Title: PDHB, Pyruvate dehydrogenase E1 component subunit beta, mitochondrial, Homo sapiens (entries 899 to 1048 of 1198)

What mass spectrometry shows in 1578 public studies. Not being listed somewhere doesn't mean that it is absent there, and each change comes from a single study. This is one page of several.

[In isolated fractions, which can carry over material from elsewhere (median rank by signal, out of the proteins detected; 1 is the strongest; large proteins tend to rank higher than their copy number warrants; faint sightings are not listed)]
glioblastoma cells, mitochondria-associated membranes: no. 480 of 7500 (1 study)
HCT116 cells, mitochondria: no. 240 of 1900 (2 studies, 200 to 290)
Brodmann area 39 cortex, sarkosyl-insoluble fraction: no. 200 of 1200 (1 study)
U2OS cells, mitochondria-enriched membranes: no. 360 of 3900 (1 study)
spinal cord, synaptoneurosomes: no. 430 of 5500 (1 study)
SHEP21N cells, membranes: no. 340 of 3200 (1 study)
substantia nigra, neuromelanin granules: no. 260 of 1800 (1 study)
KOPN-8 cells, cell surface: no. 290 of 2100 (1 study)
umbilical vein endothelial cells, mitochondria: no. 340 of 2900 (1 study)
U2OS cells, mitochondrial membranes: no. 390 of 3600 (1 study)
HEK293T cells, lysosomes: no. 340 of 2700 (1 study)
kidney organoids, extracellular matrix: no. 390 of 3500 (1 study)
retina, lysis buffer extract: no. 440 of 4400 (1 study)
RS4;11 cells, cell surface: no. 340 of 2600 (1 study)
engineered vascular tissue, soluble extract: no. 610 of 8100 (1 study)
MOLM-13 cells, mitochondria: no. 310 of 2100 (1 study)
U2OS cells, microtubule-enriched residue: no. 370 of 2800 (1 study)
HEK293 cells, soluble fraction: no. 450 of 4300 (1 study)
iPSC-derived cortical neurons, insoluble fraction: no. 400 of 3200 (1 study)
parietal cortex, extracellular matrix: no. 170 of 590 (1 study)
Jurkat cells, nucleus: no. 310 of 1900 (1 study)
frontal cortex, high-speed pellet: no. 240 of 1100 (1 study)
fetal cortex cerebroids, soluble ECM fraction: no. 380 of 2800 (1 study)
MDA-MB-231 cells, nucleus: no. 500 of 4600 (1 study)
frontal cortex, aggregate-depleted supernatant: no. 290 of 1500 (1 study)
P493-6 cells, membranes: no. 390 of 2700 (1 study)
MCF7 cells, membrane and organelle fraction: no. 320 of 1800 (1 study)
NCCIT cells, membranes: no. 440 of 3400 (1 study)
fibroblasts, mitochondria-enriched membranes: no. 420 of 3100 (1 study)
fibroblasts, organelles: no. 630 of 6700 (1 study)
naive pluripotent stem cells, chromatin: no. 600 of 5600 (1 study)
foreskin fibroblasts, cytoplasm: no. 620 of 5900 (1 study)
HEK293 cells, exported nanoparticle-condensate complexes: no. 410 of 2500 (1 study)
AMO-1 cells, cell surface: no. 420 of 2600 (3 studies, 380 to 540)
myeloma plasma cells, cell surface: no. 380 of 2000 (1 study)
EBV B lymphoblastoid cells, cell surface: no. 440 of 2700 (1 study)
MIA PaCa-2 cells, membranes: no. 410 of 2300 (1 study)
Caco-2 cells, membranes: no. 440 of 2600 (1 study)
U2OS cells, SDS-insoluble fraction: no. 280 of 1000 (1 study)
MDS-L cells, nucleus: no. 440 of 2400 (1 study)
LAPC-4 cells, extracellular vesicles: no. 700 of 5600 (1 study)
BLaER1 cells, chromatin: no. 640 of 4800 (1 study)
brain, extracellular matrix: no. 330 of 1200 (1 study)
fibroblasts, organelles (Homo sapiens with Murine respirovirus): no. 780 of 6700 (1 study)
white matter, extracellular vesicles: no. 570 of 3500 (1 study)
substantia nigra pars compacta, neuromelanin granules: no. 330 of 1200 (1 study)
HAP1 cells, nucleus: no. 480 of 2400 (1 study)
K562 cells, mitochondria insoluble fraction: no. 510 of 2700 (1 study)
cerebral cortex, insoluble fraction: no. 350 of 1200 (1 study)
kidney tubulointerstitium, extracellular matrix-enriched fraction: no. 400 of 1500 (1 study)
KG-1a cells, SMA-resistant membranes: no. 530 of 2700 (1 study)
pancreatic cancer cell lines, nucleus: no. 550 of 2800 (1 study)
BEL-1 cells, cell surface: no. 500 of 2300 (1 study)
HEK293T cells, FUS droplets: no. 510 of 2400 (1 study)
fetal cortex cerebroids, cellular CHAPS-soluble fraction: no. 540 of 2700 (1 study)
metastatic melanoma tissue, extracellular vesicles: no. 820 of 6000 (1 study)
RPMI 8226 cells, cell surface: no. 630 of 3400 (1 study)
pancreatic cancer cell lines, cell surface: no. 650 of 3600 (1 study)
cerebral cortex, microvessels: no. 850 of 6100 (1 study)
skin, amyloid fibril extract: no. 470 of 1900 (1 study)
T128 cells, cell surface: no. 580 of 2800 (1 study)
fibroblasts, nucleus: no. 900 of 6600 (1 study)
umbilical vein endothelial cells, mitochondria (Homo sapiens with Acinetobacter baumannii): no. 570 of 2600 (1 study)
HEK293F cells, cytoplasm: no. 860 of 5700 (1 study)
frontal cortex, sarkosyl-insoluble fraction: no. 530 of 2100 (1 study)
fibroblasts, nucleus (Homo sapiens with Murine respirovirus): no. 940 of 6600 (1 study)
K562 cells, lysosomes: no. 710 of 3700 (1 study)
BEAS-2B cells, cytoplasm: no. 720 of 3800 (1 study)
neuroblastoma xenograft, plasma membrane: no. 770 of 4300 (1 study)
H1299 cells, nuclear inclusions: no. 680 of 3300 (1 study)
brain microvessels, microvessels: no. 480 of 1600 (1 study)
16HBE14o- cells, microvesicles: no. 730 of 3800 (1 study)
HCT116 cells, cytoplasm: no. 650 of 3000 (2 studies, 610 to 690)
C-33 A cells, cytoplasm: no. 580 of 2300 (1 study)
iPSC-derived motor neurons, synaptosomes: no. 700 of 3300 (1 study)
HCT116 cells, membranes: no. 680 of 3100 (2 studies, 360 to 1000)
HCT116 cells, nucleus: no. 790 of 4100 (2 studies, 650 to 940)
BV-173 cells, cell surface: no. 630 of 2500 (1 study)
THP-1 cells, culture medium: no. 560 of 2000 (1 study)
SiHa cells, cytoplasm: no. 590 of 2200 (1 study)
Kelly cells, plasma membrane: no. 750 of 3400 (1 study)
HEK293 cells, polysome fractions 9-10: no. 700 of 2900 (1 study)
SUP-B15 cells, cell surface: no. 630 of 2300 (1 study)
angular gyrus, sarkosyl-insoluble fraction: no. 1100 of 7500 (1 study)
TOM-1 cells, cell surface: no. 640 of 2300 (1 study)
hippocampus, RIPA buffer extract: no. 860 of 4200 (1 study)
N/TERT keratinocytes, cell surface: no. 720 of 2800 (1 study)
IMR-90 cells, soluble fraction: no. 1100 of 7100 (1 study)
DOK cells, migrasomes: no. 660 of 2300 (1 study)
K562 cells, lysosomal insoluble fraction: no. 850 of 3600 (1 study)
fetal cortex cerebroids, insoluble extracellular matrix fraction: no. 720 of 2500 (1 study)
MM.1S cells, cell surface: no. 780 of 2900 (1 study)
liver, microsomes: no. 900 of 3800 (1 study)
plasma cells, cell surface: no. 880 of 3500 (1 study)
KE-37 cells, centrosomes: no. 850 of 3000 (1 study)
RPE1 cells, chromatin: no. 1100 of 4600 (1 study)
HEK293T cells, microsomes: no. 1300 of 6400 (1 study)
hippocampus, lysis buffer extract: no. 1100 of 4300 (1 study)
liver, low-speed pellet: no. 1100 of 3600 (1 study)
iPSC-derived cardiac fibroblast matrix, decellularized extracellular matrix: no. 1600 of 5700 (1 study)

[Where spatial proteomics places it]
mitochondrion: U2OS cells, Flp-In 293 cells, MRC-5 cells, fibroblasts, HFFF2 cells, liver, HEK293 cells, SGBS adipocytes, THP-1 cells, iNeurons, iPSC-CMs, CFBE41o- cells, A549 cells

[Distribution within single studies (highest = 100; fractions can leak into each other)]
prostate cancer cell lines 100, ovary cancer cell lines 82, haematopoietic and lymphoid cancer cell lines 78, endometrium cancer cell lines 78, down to kidney cancer cell lines 41
SK-BR-3 cells 100, HCC1569 cells 85, HCC1937 cells 68, HCC1954 cells 62, down to HCC70 cells 54
T47D cells 100, CAL-51 cells 58, HCC1419 cells 57, MDA-MB-157 cells 52, down to HCC38 cells 36
induced pluripotent stem cells 100, RKO cells 54, HT-29 cells 54
ECRF24 cells 100, Caki-2 cells 90, Caki-1 cells 61, ACHN cells 59, down to A-498 cells 37
KOPN-8 cells cell surface 100, RS4;11 cells cell surface 77, EBV B lymphoblastoid cells cell surface 74, BEL-1 cells cell surface 46, down to REH cells cell surface 10
HL-60 cells 100, ME-1 cells 66, Kasumi-1 cells 57, KG-1 cells 55, down to UT-7 cells 15
AsPC-1 cells 100, Hs 766T cells 92, PL45 cells 52, MIA PaCa-2 cells 44
Caco-2 cells membranes 100, SK-BR-3 cells membranes 46, PNT2 cells membranes 20
MKN cells 100, HFE cells 46, NUGC cells 46
fractions of trophectoderm stem cells: nanovesicles 100, whole 31, extracellular vesicles 6
HEK293T cells 100, SK-N-AS cells 48, Jurkat cells 47, CAL-33 cells 34
adipocytes 100, white adipose tissue 69, stromal vascular fraction 46
U2OS cells 100, RPE1 cells 70, HEK293T cells 66, HCT116 cells 35
SNU-182 cells 100, HepG2 cells 60, HuH-6 cells 55, PLC/PRF/5 cells 52, down to PH5CH hepatocytes 28
AsPC-1 cells 100, PANC-1 cells 83, Panc 10.05 cells 77, SW1990 cells 69, down to MIA PaCa-2 cells 46
SNU-182 cells 100, HepG2 cells 60, Huh-6 cells 55, PLC/PRF/5 cells 52, down to PH5CH cells 28
KURAMOCHI cells 100, OVSAHO cells 83, CaOV3 cells 63, IGROV1 cells 50, down to ES-2 cells 21
bone marrow reticulocytes 100
MOLM-16 cells 100, NOMO-1 cells 92, K562 cells 46
MCF10A cells 100, MDA-MB-231 cells 49, BT-549 cells 30
fractions of HEK293T cells: whole 100, REEP5-positive ER membrane vesicles 43, microsomes 32
fractions of HEK293T cells: whole 100, SEC61b-positive ER membrane vesicles 67, microsomes 37
fractions of MDA-MB-231 cells: motile vesicles 100, blebbisomes 49, large extracellular vesicles 27, small extracellular vesicles 5

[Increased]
22Rv1 prostate cancer cells vs benign RWPE-1 cells, both in MEM — human 22Rv1 prostate cancer cells vs human RWPE-1 benign prostate epithelial cells — 1.5× (n=3)
adipogenic differentiation (14 days) vs undifferentiated — human bone marrow-derived mesenchymal stromal cells expanded in culture — 2× (n=5)
cortical organoids (IDMA medium) vs undifferentiated iPSCs — 10-week cortical organoids differentiated from human induced pluripotent stem cells vs human induced pluripotent stem cells (UCLiOO017-A-1 line) — 3.3× (n=3)
cortical organoids (BrainPhys medium) vs undifferentiated iPSCs — 10-week cortical organoids differentiated from human induced pluripotent stem cells vs human induced pluripotent stem cells (UCLiOO017-A-1 line) — 5.7× (n=3)
conversion into adipocyte-like cells vs non-converted fibroblasts — normal human dermal fibroblasts cultured in vitro — 1.7× (n=6)
60 days of differentiation vs undifferentiated stem cells — human neocortex-derived neuroepithelial stem cell cultures — 2.2× (n=3)
90 days of differentiation vs undifferentiated stem cells — human neocortex-derived neuroepithelial stem cell cultures — 2.5× (n=3)
120 days of differentiation vs undifferentiated stem cells — human neocortex-derived neuroepithelial stem cell cultures — 2.4× (n=2)
rosiglitazone vs solvent control — adipocytes differentiated in culture from stromal vascular fraction cells of human subcutaneous adipose tissue — 6.2× (n=7)
gefitinib-resistant HCC827/GR vs parental HCC827 — human HCC827 lung adenocarcinoma cells — 1.8× (n=3)
day 12 of HC3X differentiation vs day 0 undifferentiated — human induced pluripotent stem cells undergoing hepatogenic differentiation — 1.9× (n=4)
day 20 of HC3X differentiation vs day 0 undifferentiated — human induced pluripotent stem cells undergoing hepatogenic differentiation — 2.2× (n=4)
venetoclax-azacitidine resistant subline vs parental — human HL-60 acute myeloid leukemia cells — 1.6× (n=4)
narciclasine (24 h) vs DMSO — human HMC3 microglial cells — 1.6× (n=3)
Torin2 (24 h) vs DMSO — human HMC3 microglial cells — 1.8× (n=3)
induced hepatocytes vs iPSCs, both control — induced hepatocytes differentiated from human iPSCs in culture vs human induced pluripotent stem cells — 2.2× (n=5)
day 40 neurons vs undifferentiated iPSCs — human iPSC-derived NGN2-induced glial-free excitatory neurons (igNeurons) differentiated from iPSCs — 1.9× (n=3)
day 7 of neuronal induction vs undifferentiated iPSCs — human iPSC-derived cells carrying doxycycline-inducible NGN2, cultured feeder-free — 1.8× (n=3)
day 14 of neuronal induction vs undifferentiated iPSCs — human iPSC-derived cells carrying doxycycline-inducible NGN2, cultured feeder-free — 1.9× (n=3)
JC polyomavirus infection (day 28) vs mock infection — small extracellular vesicles from the supernatant of human iPSC-derived astrocytes — 2× (n=4)
day 60 vs day 5 of maturation, wild type — human iPSC-derived cardiomyocytes — 8.2× (n=3)
day 60 vs day 5 of maturation, cTnC D65A mutant — human iPSC-derived cardiomyocytes — 4.5× (n=3)
day 5 vs day 0 of doxycycline-induced NGN3 differentiation — human NGN3-inducible iPSC-derived neurons (NGN3m line) differentiated in culture — 2× (n=3)
day 5 vs day 3 of doxycycline-induced NGN3 differentiation — human NGN3-inducible iPSC-derived neurons (NGN3m line) differentiated in culture — 1.7× (n=3)
day 4 of differentiation vs day 0 iPSCs — human Ff-I01 iPSCs differentiated into hepatocyte-like cells in 2D culture — 1.5× (n=2)